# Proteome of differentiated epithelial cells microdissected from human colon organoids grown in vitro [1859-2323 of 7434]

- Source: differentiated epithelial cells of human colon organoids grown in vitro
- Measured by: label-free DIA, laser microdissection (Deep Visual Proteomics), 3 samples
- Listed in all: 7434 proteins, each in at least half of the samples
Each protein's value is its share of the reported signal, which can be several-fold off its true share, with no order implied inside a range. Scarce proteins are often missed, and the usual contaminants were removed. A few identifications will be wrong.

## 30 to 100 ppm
gene,protein_id,name
ABCC3,O15438,ATP-binding cassette sub-family C member 3
ABHD10,Q9NUJ1,"Palmitoyl-protein thioesterase ABHD10, mitochondrial"
ABHD12,Q8N2K0,Lysophosphatidylserine lipase ABHD12
ABLIM1,O14639,Actin-binding LIM protein 1
ABR,Q12979,Active breakpoint cluster region-related protein
ACAD10,Q6JQN1,Acyl-CoA dehydrogenase family member 10
ACBD3,Q9H3P7,Golgi resident protein GCP60
ACBD5,Q5T8D3,Acyl-CoA-binding domain-containing protein 5
ACOT9,Q9Y305,"Acyl-coenzyme A thioesterase 9, mitochondrial"
ACSF3,Q4G176,"Malonate--CoA ligase ACSF3, mitochondrial"
ACTA1,P68133,"Actin, alpha skeletal muscle"
ACTBL2,Q562R1,Beta-actin-like protein 2
ADAM9,Q13443,Disintegrin and metalloproteinase domain-containing protein 9
ADI1,Q9BV57,Acireductone dioxygenase
ADPRS,Q9NX46,ADP-ribosylhydrolase ARH3
AGFG1,P52594,Arf-GAP domain and FG repeat-containing protein 1
AGRN,O00468,Agrin
AHCYL2,Q96HN2,Adenosylhomocysteinase 3
AIP,O00170,AH receptor-interacting protein
AK1,P00568,Adenylate kinase isoenzyme 1
AKAP17A,Q02040,A-kinase anchor protein 17A
ALAS1,P13196,"5-aminolevulinate synthase, non-specific, mitochondrial"
ALDH16A1,Q8IZ83,Aldehyde dehydrogenase family 16 member A1
ALDH4A1,P30038,"Delta-1-pyrroline-5-carboxylate dehydrogenase, mitochondrial"
ALG5,Q9Y673,Dolichyl-phosphate beta-glucosyltransferase
ANP32E,Q9BTT0,Acidic leucine-rich nuclear phosphoprotein 32 family member E
AP1S1,P61966,AP-1 complex subunit sigma-1A
AP2A2,O94973,AP-2 complex subunit alpha-2
APOBR,Q0VD83,Apolipoprotein B receptor
APP,P05067,Amyloid-beta precursor protein
APPL2,Q8NEU8,DCC-interacting protein 13-beta
ARFGAP3,Q9NP61,ADP-ribosylation factor GTPase-activating protein 3
ARHGAP8,P85298,Rho GTPase-activating protein 8
ARHGEF10L,Q9HCE6,Rho guanine nucleotide exchange factor 10-like protein
ARHGEF16,Q5VV41,Rho guanine nucleotide exchange factor 16
ARHGEF7,Q14155,Rho guanine nucleotide exchange factor 7
ARL8B,Q9NVJ2,ADP-ribosylation factor-like protein 8B
ARPC5L,Q9BPX5,Actin-related protein 2/3 complex subunit 5-like protein
ARPP19,P56211,cAMP-regulated phosphoprotein 19
ASCC2,Q9H1I8,Activating signal cointegrator 1 complex subunit 2
ASCC3,Q8N3C0,Activating signal cointegrator 1 complex subunit 3
ATP13A1,Q9HD20,Endoplasmic reticulum transmembrane helix translocase
ATP5MK,Q96IX5,"ATP synthase F(0) complex subunit k, mitochondrial"
ATP6V0A1,Q93050,V-type proton ATPase 116 kDa subunit a 1
ATP8B1,O43520,Phospholipid-transporting ATPase IC
AUH,Q13825,"Methylglutaconyl-CoA hydratase, mitochondrial"
AZGP1,P25311,Zinc-alpha-2-glycoprotein
B2M,P61769,Beta-2-microglobulin
BAG2,O95816,BAG family molecular chaperone regulator 2
BAZ1B,Q9UIG0,Tyrosine-protein kinase BAZ1B
BCAT2,O15382,"Branched-chain-amino-acid aminotransferase, mitochondrial"
BCKDK,O14874,Branched-chain alpha-ketoacid dehydrogenase kinase
BCL10,O95999,B-cell lymphoma/leukemia 10
BLTP2,Q14667,Bridge-like lipid transfer protein family member 2
C4A,P0C0L4,Complement C4-A
CAPN5,O15484,Calpain-5
CBS,P35520,Cystathionine beta-synthase
CBX5,P45973,Chromobox protein homolog 5
CCDC124,Q96CT7,Coiled-coil domain-containing protein 124
CCDC7,Q96M83,Coiled-coil domain-containing protein 7
CCS,O14618,Copper chaperone for superoxide dismutase
CD63,P08962,CD63 antigen
CDC42BPB,Q9Y5S2,Serine/threonine-protein kinase MRCK beta
CDHR5,Q9HBB8,Cadherin-related family member 5
CDKN2AIP,Q9NXV6,CDKN2A-interacting protein
CDS2,O95674,Phosphatidate cytidylyltransferase 2
CELF1,Q92879,CUGBP Elav-like family member 1
CEMIP2,Q9UHN6,Cell surface hyaluronidase CEMIP2
CEPT1,Q9Y6K0,Choline/ethanolaminephosphotransferase 1
CERS6,Q6ZMG9,Ceramide synthase 6
CHID1,Q9BWS9,Chitinase domain-containing protein 1
CHMP1B,Q7LBR1,Charged multivesicular body protein 1b
CHMP3,Q9Y3E7,Charged multivesicular body protein 3
CHMP4A,Q9BY43,Charged multivesicular body protein 4a
CHMP4C,Q96CF2,Charged multivesicular body protein 4c
CIT,O14578,Citron Rho-interacting kinase
CLDN4,O14493,Claudin-4
CLIC3,O95833,Chloride intracellular channel protein 3
CLIC4,Q9Y696,Chloride intracellular channel protein 4
CLIP1,P30622,CAP-Gly domain-containing linker protein 1
CLMN,Q96JQ2,Calmin
CLNS1A,P54105,Methylosome subunit pICln
CLPX,O76031,"ATP-dependent clpX-like chaperone, mitochondrial"
CLTCL1,P53675,Clathrin heavy chain 2
CLUH,O75153,Clustered mitochondria protein homolog
CMTM4,Q8IZR5,CKLF-like MARVEL transmembrane domain-containing protein 4
CNNM4,Q6P4Q7,Metal transporter CNNM4
COG8,Q96MW5,Conserved oligomeric Golgi complex subunit 8
COPS3,Q9UNS2,COP9 signalosome complex subunit 3
COPS4,Q9BT78,COP9 signalosome complex subunit 4
COPS6,Q7L5N1,COP9 signalosome complex subunit 6
COX20,Q5RI15,"Cytochrome c oxidase assembly protein COX20, mitochondrial"
CPS1,P31327,"Carbamoyl-phosphate synthase [ammonia], mitochondrial"
CPSF7,Q8N684,Cleavage and polyadenylation specificity factor subunit 7
CRAT,P43155,Carnitine O-acetyltransferase
CREB1,P16220,Cyclic AMP-responsive element-binding protein 1
CROCC,Q5TZA2,Rootletin
CRYBG1,Q9Y4K1,Beta/gamma crystallin domain-containing protein 1
CSK,P41240,Tyrosine-protein kinase CSK
CSTF3,Q12996,Cleavage stimulation factor subunit 3
CTBP2,P56545,C-terminal-binding protein 2
CTPS1,P17812,CTP synthase 1
CTSS,P25774,Cathepsin S
CUL1,Q13616,Cullin-1
CYP2S1,Q96SQ9,Cytochrome P450 2S1
DBNL,Q9UJU6,Drebrin-like protein
DBT,P11182,"Lipoamide acyltransferase component of branched-chain alpha-keto acid dehydrogenase complex, mitochondrial"
DCPS,Q96C86,m7GpppX diphosphatase
DCTN3,O75935,Dynactin subunit 3
DDI2,Q5TDH0,Protein DDI1 homolog 2
DDX19A,Q9NUU7,ATP-dependent RNA helicase DDX19A
DDX27,Q96GQ7,Probable ATP-dependent RNA helicase DDX27
DDX54,Q8TDD1,ATP-dependent RNA helicase DDX54
DES,P17661,Desmin
DGLUCY,Q7Z3D6,"D-glutamate cyclase, mitochondrial"
DHCR24,Q15392,Delta(24)-sterol reductase
DHRS4,Q9BTZ2,Dehydrogenase/reductase SDR family member 4
DNAH8,Q96JB1,Dynein axonemal heavy chain 8
DNAJC10,Q8IXB1,DnaJ homolog subfamily C member 10
DNAJC11,Q9NVH1,DnaJ homolog subfamily C member 11
DNAJC7,Q99615,DnaJ homolog subfamily C member 7
DNAJC9,Q8WXX5,DnaJ homolog subfamily C member 9
DOCK7,Q96N67,Dedicator of cytokinesis protein 7
DPM1,O60762,Dolichol-phosphate mannosyltransferase subunit 1
DRG1,Q9Y295,Developmentally-regulated GTP-binding protein 1
DTX4,Q9Y2E6,E3 ubiquitin-protein ligase DTX4
EBNA1BP2,Q99848,Probable rRNA-processing protein EBP2
EDC4,Q6P2E9,Enhancer of mRNA-decapping protein 4
EEA1,Q15075,Early endosome antigen 1
EFNB1,P98172,Ephrin-B1
EHHADH,Q08426,Peroxisomal bifunctional enzyme
EIF2B3,Q9NR50,Translation initiation factor eIF2B subunit gamma
EIF2B4,Q9UI10,Translation initiation factor eIF2B subunit delta
ELOB,Q15370,Elongin-B
EMC8,O43402,ER membrane protein complex subunit 8
ENDOD1,O94919,Endonuclease domain-containing 1 protein
ENO2,P09104,Gamma-enolase
ENTPD5,O75356,Nucleoside diphosphate phosphatase ENTPD5
EPHB2,P29323,Ephrin type-B receptor 2
EPHX1,P07099,Epoxide hydrolase 1
EPS15,P42566,Epidermal growth factor receptor substrate 15
EPS8,Q12929,Epidermal growth factor receptor kinase substrate 8
ERBB2,P04626,Receptor tyrosine-protein kinase erbB-2
ERBIN,Q96RT1,Erbin
EXOC2,Q96KP1,Exocyst complex component 2
FADD,Q13158,FAS-associated death domain protein
FAHD1,Q6P587,"Oxaloacetate tautomerase FAHD1, mitochondrial"
FAM3D,Q96BQ1,Protein FAM3D
FASTKD5,Q7L8L6,"FAST kinase domain-containing protein 5, mitochondrial"
FBLIM1,Q8WUP2,Filamin-binding LIM protein 1
FDXR,P22570,"NADPH:adrenodoxin oxidoreductase, mitochondrial"
FIS1,Q9Y3D6,Mitochondrial fission 1 protein
FN3KRP,Q9HA64,Ketosamine-3-kinase
FNBP1L,Q5T0N5,Formin-binding protein 1-like
FOXRED1,Q96CU9,FAD-dependent oxidoreductase domain-containing protein 1
FTL,P02792,Ferritin light chain
FTSJ3,Q8IY81,pre-rRNA 2'-O-ribose RNA methyltransferase FTSJ3
FUT3,P21217,3-galactosyl-N-acetylglucosaminide 4-alpha-L-fucosyltransferase FUT3
GALK2,Q01415,N-acetylgalactosamine kinase
GALM,Q96C23,Galactose mutarotase
GALNT3,Q14435,Polypeptide N-acetylgalactosaminyltransferase 3
GAN,Q9H2C0,Gigaxonin
GATC,O43716,"Glutamyl-tRNA(Gln) amidotransferase subunit C, mitochondrial"
GCA,P28676,Grancalcin
GCLC,P48506,Glutamate--cysteine ligase catalytic subunit
GDI1,P31150,Rab GDP dissociation inhibitor alpha
GFUS,Q13630,GDP-L-fucose synthase
GGA1,Q9UJY5,ADP-ribosylation factor-binding protein GGA1
GGH,Q92820,Gamma-glutamyl hydrolase
GIPC2,Q8TF65,PDZ domain-containing protein GIPC2
GIT1,Q9Y2X7,ARF GTPase-activating protein GIT1
GMPPA,Q96IJ6,Mannose-1-phosphate guanylyltransferase regulatory subunit alpha
GNAQ,P50148,Guanine nucleotide-binding protein G(q) subunit alpha
GNB2,P62879,Guanine nucleotide-binding protein G(I)/G(S)/G(T) subunit beta-2
GNL1,P36915,Guanine nucleotide-binding protein-like 1
GOLGA2,Q08379,Golgin subfamily A member 2
GOLIM4,O00461,Golgi integral membrane protein 4
GOLM2,Q6P4E1,Protein GOLM2
GOLPH3L,Q9H4A5,Golgi phosphoprotein 3-like
GPNMB,Q14956,Transmembrane glycoprotein NMB
GPRC5A,Q8NFJ5,Retinoic acid-induced protein 3
GPS1,Q13098,COP9 signalosome complex subunit 1
GPX4,P36969,Phospholipid hydroperoxide glutathione peroxidase GPX4
GRIPAP1,Q4V328,GRIP1-associated protein 1
GRK2,P25098,Beta-adrenergic receptor kinase 1
GSDMD,P57764,Gasdermin-D
GTF2I,P78347,General transcription factor II-I
GUSB,P08236,Beta-glucuronidase
HACD3,Q9P035,Very-long-chain (3R)-3-hydroxyacyl-CoA dehydratase 3
HERC4,Q5GLZ8,Probable E3 ubiquitin-protein ligase HERC4
HGS,O14964,Hepatocyte growth factor-regulated tyrosine kinase substrate
HLA-G,P17693,"HLA class I histocompatibility antigen, alpha chain G"
HMOX2,P30519,Heme oxygenase 2
HOOK1,Q9UJC3,Protein Hook homolog 1
HPCAL1,P37235,Hippocalcin-like protein 1
HSD17B2,P37059,17-beta-hydroxysteroid dehydrogenase type 2
HSD17B7,P56937,3-keto-steroid reductase/17-beta-hydroxysteroid dehydrogenase 7
HSPA2,P54652,Heat shock-related 70 kDa protein 2
HSPA4L,O95757,Heat shock 70 kDa protein 4L
IK,Q13123,Protein Red
ILK,Q13418,Scaffold protein ILK
IMPA1,P29218,Inositol monophosphatase 1
IMPA2,O14732,Inositol monophosphatase 2
IMUP,Q9GZP8,Immortalization up-regulated protein
IPO9,Q96P70,Importin-9
ITGA2,P17301,Integrin alpha-2
ITGA9,Q13797,Integrin alpha-9
KDM3B,Q7LBC6,Lysine-specific demethylase 3B
KIAA1217,Q5T5P2,Sickle tail protein homolog
KYAT3,Q6YP21,Kynurenine--oxoglutarate transaminase 3
LAMB3,Q13751,Laminin subunit beta-3
LAMTOR1,Q6IAA8,Ragulator complex protein LAMTOR1
LARP4B,Q92615,La-related protein 4B
LGALS7,P47929,Galectin-7
LRPAP1,P30533,Alpha-2-macroglobulin receptor-associated protein
LRRFIP2,Q9Y608,Leucine-rich repeat flightless-interacting protein 2
LSM2,Q9Y333,U6 snRNA-associated Sm-like protein LSm2
MAIP1,Q8WWC4,"m-AAA protease-interacting protein 1, mitochondrial"
MAN1A1,P33908,"Mannosyl-oligosaccharide 1,2-alpha-mannosidase IA"
MAN2A1,Q16706,Alpha-mannosidase 2
MAP2K2,P36507,Dual specificity mitogen-activated protein kinase kinase 2
MAP2K3,P46734,Dual specificity mitogen-activated protein kinase kinase 3
MAPK14,Q16539,Mitogen-activated protein kinase 14
MAPRE3,Q9UPY8,Microtubule-associated protein RP/EB family member 3
MARCKSL1,P49006,MARCKS-related protein
MAVS,Q7Z434,Mitochondrial antiviral-signaling protein
MCCC1,Q96RQ3,"Methylcrotonoyl-CoA carboxylase subunit alpha, mitochondrial"
MEP1A,Q16819,Meprin A subunit alpha
MFAP1,P55081,Microfibrillar-associated protein 1
MFAP4,P55083,Microfibril-associated glycoprotein 4
MIA2,Q96PC5,Melanoma inhibitory activity protein 2
MIA3,Q5JRA6,Transport and Golgi organization protein 1 homolog
MIX23,Q4VC31,Protein MIX23
MPI,P34949,Mannose-6-phosphate isomerase
MRPL1,Q9BYD6,Large ribosomal subunit protein uL1m
MRPL11,Q9Y3B7,Large ribosomal subunit protein uL11m
MRPL15,Q9P015,Large ribosomal subunit protein uL15m
MRPL18,Q9H0U6,Large ribosomal subunit protein uL18m
MRPL19,P49406,Large ribosomal subunit protein bL19m
MRPL22,Q9NWU5,Large ribosomal subunit protein uL22m
MRPL24,Q96A35,Large ribosomal subunit protein uL24m
MRPL41,Q8IXM3,Large ribosomal subunit protein mL41
MRPL46,Q9H2W6,Large ribosomal subunit protein mL46
MRPL50,Q8N5N7,Large ribosomal subunit protein mL50
MRPL58,Q14197,Large ribosomal subunit protein mL62
MRPS10,P82664,Small ribosomal subunit protein uS10m
MRPS18A,Q9NVS2,Large ribosomal subunit protein mL66
MRPS25,P82663,Small ribosomal subunit protein mS25
MRPS26,Q9BYN8,Small ribosomal subunit protein mS26
MRPS28,Q9Y2Q9,Small ribosomal subunit protein bS1m
MRPS31,Q92665,Small ribosomal subunit protein mS31
MRPS5,P82675,Small ribosomal subunit protein uS5m
MRPS6,P82932,Small ribosomal subunit protein bS6m
MRTO4,Q9UKD2,mRNA turnover protein 4 homolog
MSH2,P43246,DNA mismatch repair protein Msh2
MSLN,Q13421,Mesothelin
MTAP,Q13126,S-methyl-5'-thioadenosine phosphorylase
MTX2,O75431,Metaxin-2
MYG1,Q9HB07,MYG1 exonuclease
MYH11,P35749,Myosin-11
NAA10,P41227,N-alpha-acetyltransferase 10
NAGK,Q9UJ70,N-acetyl-D-glucosamine kinase
NCBP2,P52298,Nuclear cap-binding protein subunit 2
NCSTN,Q92542,Nicastrin
NDUFAF3,Q9BU61,NADH dehydrogenase [ubiquinone] 1 alpha subcomplex assembly factor 3
NDUFB1,O75438,NADH dehydrogenase [ubiquinone] 1 beta subcomplex subunit 1
NDUFB2,O95178,"NADH dehydrogenase [ubiquinone] 1 beta subcomplex subunit 2, mitochondrial"
NELFB,Q8WX92,Negative elongation factor B
NELFE,P18615,Negative elongation factor E
NFKB1,P19838,Nuclear factor NF-kappa-B p105 subunit
NHLRC2,Q8NBF2,NHL repeat-containing protein 2
NMI,Q13287,N-myc-interactor
NMT1,P30419,Glycylpeptide N-tetradecanoyltransferase 1
NOP16,Q9Y3C1,Nucleolar protein 16
NT5C3A,Q9H0P0,Cytosolic 5'-nucleotidase 3A
NUDT16,Q96DE0,U8 snoRNA-decapping enzyme
NUP153,P49790,Nuclear pore complex protein Nup153
NUP214,P35658,Nuclear pore complex protein Nup214
NUP54,Q7Z3B4,Nucleoporin p54
NUP62,P37198,Nuclear pore glycoprotein p62
NUP85,Q9BW27,Nuclear pore complex protein Nup85
NUP88,Q99567,Nuclear pore complex protein Nup88
NUP98,P52948,Nuclear pore complex protein Nup98-Nup96
OCLN,Q16625,Occludin
OPA1,O60313,"Dynamin-like GTPase OPA1, mitochondrial"
OPLAH,O14841,5-oxoprolinase
OS9,Q13438,Protein OS-9
OXA1L,Q15070,Mitochondrial inner membrane protein OXA1L
OXCT1,P55809,"Succinyl-CoA:3-ketoacid coenzyme A transferase 1, mitochondrial"
PAIP1,Q9H074,Polyadenylate-binding protein-interacting protein 1
PAK4,O96013,Serine/threonine-protein kinase PAK 4
PALD1,Q9ULE6,Paladin
PBDC1,Q9BVG4,Protein PBDC1
PBLD,P30039,Phenazine biosynthesis-like domain-containing protein
PCNT,O95613,Pericentrin
PDE12,Q6L8Q7,"2',5'-phosphodiesterase 12"
PDGFRA,P16234,Platelet-derived growth factor receptor alpha
PEF1,Q9UBV8,Peflin
PES1,O00541,Pescadillo homolog
PFAS,O15067,Phosphoribosylformylglycinamidine synthase
PFDN5,Q99471,Prefoldin subunit 5
PFKFB4,Q16877,"6-phosphofructo-2-kinase/fructose-2,6-bisphosphatase 4"
PFKM,P08237,"ATP-dependent 6-phosphofructokinase, muscle type"
PFN2,P35080,Profilin-2
PGLS,O95336,6-phosphogluconolactonase
PGP,A6NDG6,Glycerol-3-phosphate phosphatase
PHF5A,Q7RTV0,PHD finger-like domain-containing protein 5A
PHPT1,Q9NRX4,14 kDa phosphohistidine phosphatase
PIGS,Q96S52,GPI-anchor transamidase component PIGS
PIK3C2A,O00443,Phosphatidylinositol 4-phosphate 3-kinase C2 domain-containing subunit alpha
PIN1,Q13526,Peptidyl-prolyl cis-trans isomerase NIMA-interacting 1
PIP4K2C,Q8TBX8,Phosphatidylinositol 5-phosphate 4-kinase type-2 gamma
PLEKHJ1,Q9NW61,Pleckstrin homology domain-containing family J member 1
PLPBP,O94903,Pyridoxal phosphate homeostasis protein
PLPP2,O43688,Phospholipid phosphatase 2
PMPCA,Q10713,Mitochondrial-processing peptidase subunit alpha
PNKD,Q8N490,Probable thioesterase PNKD
POLDIP2,Q9Y2S7,Polymerase delta-interacting protein 2
POLR1C,O15160,DNA-directed RNA polymerases I and III subunit RPAC1
POLR2B,P30876,DNA-directed RNA polymerase II subunit RPB2
PON2,Q15165,Serum paraoxonase/arylesterase 2
PPIE,Q9UNP9,Peptidyl-prolyl cis-trans isomerase E
PPIG,Q13427,Peptidyl-prolyl cis-trans isomerase G
PPIL1,Q9Y3C6,Peptidyl-prolyl cis-trans isomerase-like 1
PPL,O60437,Periplakin
PPME1,Q9Y570,Protein phosphatase methylesterase 1
PPP2R5D,Q14738,Serine/threonine-protein phosphatase 2A 56 kDa regulatory subunit delta isoform
PQBP1,O60828,Polyglutamine-binding protein 1
PRKAB1,Q9Y478,5'-AMP-activated protein kinase subunit beta-1
PRKACA,P17612,cAMP-dependent protein kinase catalytic subunit alpha
PRKAG1,P54619,5'-AMP-activated protein kinase subunit gamma-1
PRP4K,Q13523,Serine/threonine-protein kinase PRP4 homolog
PRRC1,Q96M27,Protein PRRC1
PRRC2C,Q9Y520,Protein PRRC2C
PSMB8,P28062,Proteasome subunit beta type-8
PSMG1,O95456,Proteasome assembly chaperone 1
PSPH,P78330,Phosphoserine phosphatase
PTCD3,Q96EY7,Small ribosomal subunit protein mS39
PTK7,Q13308,Inactive tyrosine-protein kinase 7
PTPN23,Q9H3S7,Tyrosine-protein phosphatase non-receptor type 23
PTTG1IP,P53801,Pituitary tumor-transforming gene 1 protein-interacting protein
PYCR2,Q96C36,Pyrroline-5-carboxylate reductase 2
RABIF,P47224,Guanine nucleotide exchange factor MSS4
RAE1,P78406,mRNA export factor RAE1
RBM10,P98175,RNA-binding protein 10
RBM12,Q9NTZ6,RNA-binding protein 12
RBM15,Q96T37,RNA-binding protein 15
RBM17,Q96I25,Splicing factor 45
RBM22,Q9NW64,Pre-mRNA-splicing factor RBM22
RBM28,Q9NW13,RNA-binding protein 28
RDH13,Q8NBN7,Retinol dehydrogenase 13
RDH14,Q9HBH5,Retinol dehydrogenase 14
RELA,Q04206,Transcription factor p65
RER1,O15258,Protein RER1
RMDN1,Q96DB5,Regulator of microtubule dynamics protein 1
RMDN3,Q96TC7,Regulator of microtubule dynamics protein 3
RNF40,O75150,E3 ubiquitin-protein ligase BRE1B
RPA1,P27694,Replication protein A 70 kDa DNA-binding subunit
RPH3A,Q9Y2J0,Rabphilin-3A
RRAS,P10301,Ras-related protein R-Ras
RRM2,P31350,Ribonucleoside-diphosphate reductase subunit M2
RRP9,O43818,U3 small nucleolar RNA-interacting protein 2
RSU1,Q15404,Ras suppressor protein 1
S100A9,P06702,Protein S100-A9
SART1,O43290,U4/U6.U5 tri-snRNP-associated protein 1
SCAMP1,O15126,Secretory carrier-associated membrane protein 1
SDCBP,O00560,Syntenin-1
SDCBP2,Q9H190,Syntenin-2
SEC63,Q9UGP8,Translocation protein SEC63 homolog
SEPHS1,P49903,"Selenide, water dikinase 1"
SH3BGRL2,Q9UJC5,SH3 domain-binding glutamic acid-rich-like protein 2
SH3BP1,Q9Y3L3,SH3 domain-binding protein 1
SHC1,P29353,SHC-transforming protein 1
SHTN1,A0MZ66,Shootin-1
SIGMAR1,Q99720,Sigma non-opioid intracellular receptor 1
SKIC2,Q15477,Superkiller complex protein 2
SLC11A2,P49281,Natural resistance-associated macrophage protein 2
SLC12A7,Q9Y666,Solute carrier family 12 member 7
SLC16A1,P53985,Monocarboxylate transporter 1
SLC22A8,Q8TCC7,Organic anion transporter 3
SLC67A1,Q96BI1,Solute carrier family 67 member A1
SLC6A8,P48029,Sodium- and chloride-dependent creatine transporter 1
SLTM,Q9NWH9,SAFB-like transcription modulator
SMARCB1,Q12824,SWI/SNF-related matrix-associated actin-dependent regulator of chromatin subfamily B member 1
SNX1,Q13596,Sorting nexin-1
SNX12,Q9UMY4,Sorting nexin-12
SNX27,Q96L92,Sorting nexin-27
SNX5,Q9Y5X3,Sorting nexin-5
SNX6,Q9UNH7,Sorting nexin-6
SNX9,Q9Y5X1,Sorting nexin-9
SORBS3,O60504,Vinexin
SORL1,Q92673,Sortilin-related receptor
SPR,P35270,Sepiapterin reductase
SRP54,P61011,Signal recognition particle subunit SRP54
SRP72,O76094,Signal recognition particle subunit SRP72
SRPRB,Q9Y5M8,Signal recognition particle receptor subunit beta
SRSF5,Q13243,Serine/arginine-rich splicing factor 5
SSH3,Q8TE77,Protein phosphatase Slingshot homolog 3
STAMBP,O95630,STAM-binding protein
STAT3,P40763,Signal transducer and activator of transcription 3
STAU1,O95793,Double-stranded RNA-binding protein Staufen homolog 1
STIM1,Q13586,Stromal interaction molecule 1
STRN,O43815,Striatin
STUB1,Q9UNE7,E3 ubiquitin-protein ligase CHIP
SULT1B1,O43704,Sulfotransferase 1B1
SUPT4H1,P63272,Transcription elongation factor SPT4
SYNGR2,O43760,Synaptogyrin-2
SYNJ2BP,P57105,Synaptojanin-2-binding protein
TADA2B,Q86TJ2,Transcriptional adapter 2-beta
TARS2,Q9BW92,"Threonine--tRNA ligase, mitochondrial"
TBC1D15,Q8TC07,TBC1 domain family member 15
TBCD,Q9BTW9,Tubulin-specific chaperone D
TBL1XR1,Q9BZK7,F-box-like/WD repeat-containing protein TBL1XR1
TBRG4,Q969Z0,FAST kinase domain-containing protein 4
TDP2,O95551,Tyrosyl-DNA phosphodiesterase 2
TGFBI,Q15582,Transforming growth factor-beta-induced protein ig-h3
THOC3,Q96J01,THO complex subunit 3
THUMPD1,Q9NXG2,THUMP domain-containing protein 1
TIA1,P31483,Cytotoxic granule associated RNA binding protein TIA1
TIMM13,Q9Y5L4,Mitochondrial import inner membrane translocase subunit Tim13
TIMM9,Q9Y5J7,Mitochondrial import inner membrane translocase subunit Tim9
TIPRL,O75663,TIP41-like protein
TMBIM1,Q969X1,Protein lifeguard 3
TMEM256,Q8N2U0,Transmembrane protein 256
TMEM45B,Q96B21,Transmembrane protein 45B
TMEM87A,Q8NBN3,Transmembrane protein 87A
TMEM87B,Q96K49,Transmembrane protein 87B
TNXB,P22105,Tenascin-X
TOLLIP,Q9H0E2,Toll-interacting protein
TOMM22,Q9NS69,Mitochondrial import receptor subunit TOM22 homolog
TOMM5,Q8N4H5,Mitochondrial import receptor subunit TOM5 homolog
TP53BP1,Q12888,TP53-binding protein 1
TP53I11,O14683,Tumor protein p53-inducible protein 11
TP53RK,Q96S44,EKC/KEOPS complex subunit TP53RK
TPP1,O14773,Tripeptidyl-peptidase 1
TSN,Q15631,Translin
TSPAN13/TSPAN31,O95857,Tetraspanin-13
TSPO,P30536,Translocator protein
TTC1,Q99614,Tetratricopeptide repeat protein 1
TTC7B,Q86TV6,Tetratricopeptide repeat protein 7B
TUBB6,Q9BUF5,Tubulin beta-6 chain
TUBGCP6,Q96RT7,Gamma-tubulin complex component 6
TWF2,Q6IBS0,Twinfilin-2
UAP1,Q16222,UDP-N-acetylhexosamine pyrophosphorylase
UBA3,Q8TBC4,NEDD8-activating enzyme E1 catalytic subunit
UBA6,A0AVT1,Ubiquitin-like modifier-activating enzyme 6
UBAP2L,Q14157,Ubiquitin-associated protein 2-like
UBE2V1,Q13404,Ubiquitin-conjugating enzyme E2 variant 1
UBXN1,Q04323,UBX domain-containing protein 1
UCHL1,P09936,Ubiquitin carboxyl-terminal hydrolase isozyme L1
UGT8,Q16880,2-hydroxyacylsphingosine 1-beta-galactosyltransferase
UMPS,P11172,Uridine 5'-monophosphate synthase
UNC45A,Q9H3U1,Protein unc-45 homolog A
UNC80,Q8N2C7,Protein unc-80 homolog
USP39,Q53GS9,Ubiquitin carboxyl-terminal hydrolase 39
VAMP3,Q15836,Vesicle-associated membrane protein 3
VANGL1,Q8TAA9,Vang-like protein 1
VPS4A,Q9UN37,Vacuolar protein sorting-associated protein 4A
WASH3P/WASH2P,C4AMC7,Putative WAS protein family homolog 3
WASL,O00401,Actin nucleation-promoting factor WASL
WBP2,Q969T9,WW domain-binding protein 2
XPO7,Q9UIA9,Exportin-7
YES1,P07947,Tyrosine-protein kinase Yes
ZC3H11A,O75152,Zinc finger CCCH domain-containing protein 11A
ZRANB2,O95218,Zinc finger Ran-binding domain-containing protein 2